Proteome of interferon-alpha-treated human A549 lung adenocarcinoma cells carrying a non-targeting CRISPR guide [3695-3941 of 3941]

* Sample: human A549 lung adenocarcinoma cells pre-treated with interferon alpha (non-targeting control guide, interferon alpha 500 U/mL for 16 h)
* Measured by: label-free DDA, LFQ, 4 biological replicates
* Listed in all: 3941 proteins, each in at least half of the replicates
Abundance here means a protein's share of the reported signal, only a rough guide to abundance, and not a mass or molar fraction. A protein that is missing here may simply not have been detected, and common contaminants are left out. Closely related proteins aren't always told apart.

NCOA7: 12 ppm; CDC16: 12 ppm; HINT3: 12 ppm; MELTF: 12 ppm; AKAP9: 12 ppm; FNBP4: 11 ppm; KIAA2013: 11 ppm; ADAM17: 11 ppm; ZMYND11: 11 ppm; GADD45GIP1: 11 ppm; TIMM8B: 11 ppm; TAF12: 11 ppm; SMARCA1: 11 ppm; CERT1: 11 ppm; PNKD: 11 ppm; GLE1: 11 ppm; ZNF574: 11 ppm; NUDT2: 11 ppm; SMC5: 11 ppm; CEP85: 11 ppm; PPIP5K2: 11 ppm; KANK2: 11 ppm; NHEJ1: 11 ppm.
USP36: 11 ppm; CCN1: 11 ppm; KIF2C: 11 ppm; KIFC1: 11 ppm; DDX59: 11 ppm; ALG13: 11 ppm; DNAJC11: 11 ppm; SHCBP1: 11 ppm; EXOC3: 11 ppm; CENPB: 11 ppm; KIF20A: 11 ppm; TRIOBP: 11 ppm; TOX4/TOX/TOX3: 11 ppm; THOC6: 11 ppm; NCAPD3: 11 ppm; AGO2: 11 ppm; ZCCHC3: 11 ppm; RPP38: 11 ppm; INTS1: 10 ppm; SURF2: 10 ppm; SHKBP1: 10 ppm; DIP2B: 10 ppm; VPS51: 10 ppm.
PPCDC: 10 ppm; LTV1: 10 ppm; XRN1: 10 ppm; CPNE2: 10 ppm; ARHGAP29: 10 ppm; DST: 10 ppm; HAUS4: 10 ppm; YRDC: 10 ppm; TBC1D23: 10 ppm; DHRS3: 10 ppm; MED14: 10 ppm; CFAP36: 10 ppm; COG8: 10 ppm; UAP1L1: 9.9 ppm; DDX49: 9.9 ppm; UBE4B: 9.9 ppm; ALG9: 9.9 ppm; PEX11B: 9.8 ppm; BRD8: 9.8 ppm; TTC17: 9.7 ppm; ORC3: 9.6 ppm; SLFN11/SLFN13: 9.6 ppm; SLC25A4: 9.6 ppm.
DEGS1: 9.6 ppm; FIBP: 9.5 ppm; MRPL41: 9.5 ppm; MBD2: 9.5 ppm; IGF1R: 9.4 ppm; CNOT7: 9.4 ppm; VARS2: 9.4 ppm; USP18: 9.3 ppm; SAP130: 9.3 ppm; MED27: 9.3 ppm; ZYG11B: 9.3 ppm; COG5: 9.3 ppm; THAP11: 9.2 ppm; MYD88: 9.2 ppm; BNIP3: 9.2 ppm; NLE1: 9.1 ppm; FBXO7: 9.1 ppm; PDZD8: 9.1 ppm; PARP10: 9 ppm; FIGNL1: 9 ppm; ATG16L1: 8.8 ppm; EDEM3: 8.8 ppm; ANO6: 8.7 ppm.
CLGN: 8.6 ppm; TPRKB: 8.6 ppm; COMMD9: 8.6 ppm; DSCC1: 8.6 ppm; PPP1R12C: 8.6 ppm; RNF114: 8.6 ppm; EXOG: 8.6 ppm; ARHGAP26: 8.5 ppm; CSNK1G1/CSNK1G3: 8.5 ppm; ENOSF1: 8.4 ppm; WDR13: 8.4 ppm; CKAP2: 8.3 ppm; URB2: 8.3 ppm; CCDC97: 8.3 ppm; FHIP2A: 8.3 ppm; LSM14B: 8.3 ppm; PRKACB: 8.2 ppm; DNAAF10: 8.2 ppm; GCNT3: 8.2 ppm; PHKA2: 8.2 ppm; STAMBPL1: 8.1 ppm; MYO9B: 8.1 ppm; SNX7: 8 ppm.
UFC1: 8 ppm; PCBD2: 7.9 ppm; GFM2: 7.9 ppm; CDR2L: 7.9 ppm; CCDC88A: 7.9 ppm; INTS7: 7.9 ppm; LSS: 7.9 ppm; CDCA2: 7.8 ppm; PLBD2: 7.8 ppm; SLC39A6: 7.8 ppm; ARHGAP18: 7.7 ppm; FN3K: 7.6 ppm; SNX17: 7.6 ppm; TARS2: 7.6 ppm; EXOC2: 7.6 ppm; RFT1: 7.6 ppm; TRMT61B: 7.5 ppm; QSER1: 7.5 ppm; SRBD1: 7.5 ppm; IL6ST: 7.5 ppm; HDAC6: 7.4 ppm; MYRF: 7.4 ppm; MAN2C1: 7.3 ppm.
FHOD1: 7.3 ppm; CDC42EP1: 7.3 ppm; ACSF2: 7.2 ppm; CBFB: 7.2 ppm; ULK3: 7.1 ppm; FTSJ1: 7.1 ppm; LIMA1: 7 ppm; SETD1A: 7 ppm; MRPS24: 7 ppm; YIPF3: 6.9 ppm; RELL1: 6.9 ppm; TIMM17B: 6.9 ppm; AARS2: 6.9 ppm; UXT: 6.9 ppm; ZC3H7A: 6.9 ppm; PEX13: 6.9 ppm; NOL3: 6.8 ppm; Q6ZSR9 (Uncharacterized protein FLJ45252): 6.8 ppm; AJUBA: 6.8 ppm; ZZEF1: 6.7 ppm; OS9: 6.7 ppm; RFX1: 6.7 ppm; PPFIBP2: 6.7 ppm.
CXXC1: 6.7 ppm; PLXNA1: 6.7 ppm; PPP4R1: 6.7 ppm; SLC7A1: 6.6 ppm; EMC4: 6.6 ppm; RIOK2: 6.6 ppm; ALAD: 6.5 ppm; CDH17: 6.5 ppm; NACC1: 6.4 ppm; ANKRD28: 6.4 ppm; PLSCR1: 6.4 ppm; ADGRE5: 6.4 ppm; ERICH5: 6.4 ppm; UPF3B: 6.3 ppm; CMPK2: 6.3 ppm; TMEM87A: 6.2 ppm; EPM2AIP1: 6.2 ppm; C17orf75: 6.1 ppm; GNAI2: 6.1 ppm; BLM: 6.1 ppm; HAUS5: 6.1 ppm; TFIP11: 6 ppm; CEBPG: 6 ppm.
POLD3: 5.9 ppm; DPH2: 5.9 ppm; ORMDL3: 5.7 ppm; POLR2K: 5.7 ppm; PTRH1: 5.7 ppm; FAM98C: 5.7 ppm; LANCL2: 5.7 ppm; ALAS1: 5.6 ppm; DICER1: 5.6 ppm; AFDN: 5.5 ppm; KIN: 5.5 ppm; WIZ: 5.4 ppm; WDR91: 5.4 ppm; STAG1: 5.4 ppm; NDUFB1: 5.3 ppm; FAS: 5.3 ppm; POLR3E: 5.2 ppm; ASRGL1: 5.2 ppm; MAP4K3: 5.2 ppm; NDUFAF1: 5.2 ppm; MID1IP1: 5.1 ppm; DNLZ: 5.1 ppm; BLOC1S2: 5.1 ppm.
PLEKHA7: 5.1 ppm; MKLN1: 5.1 ppm; TRIM27: 5 ppm; SRPRA: 5 ppm; MICAL3: 5 ppm; HSD17B8: 5 ppm; SNX9: 4.9 ppm; PATJ: 4.9 ppm; MALT1: 4.9 ppm; TRABD: 4.8 ppm; TMEM59: 4.8 ppm; ATP6AP2: 4.7 ppm; MED23: 4.6 ppm; KCNAB2: 4.6 ppm; SNX33: 4.6 ppm; RDH13: 4.5 ppm; DHRSX: 4.4 ppm; NVL: 4.4 ppm; KCTD15: 4.4 ppm; PLAAT3: 4.2 ppm; UBR1: 4.2 ppm; MRPL21: 4.1 ppm; GLUD2: 4.1 ppm.
MTMR10: 4.1 ppm; PTGS2: 4 ppm; PDXP: 3.9 ppm; ALG6: 3.9 ppm; RHOT1: 3.8 ppm; LRRC1: 3.8 ppm; CGAS: 3.8 ppm; MIER1: 3.6 ppm; BAIAP2: 3.5 ppm; PRRC2B: 3.4 ppm; NUP42: 3.4 ppm; DHX34: 3.2 ppm; CPEB2/CPEB3: 3.1 ppm; ERCC5: 2.9 ppm; MICALL1: 2.6 ppm; ID1: 2.4 ppm; DCXR: 2.3 ppm.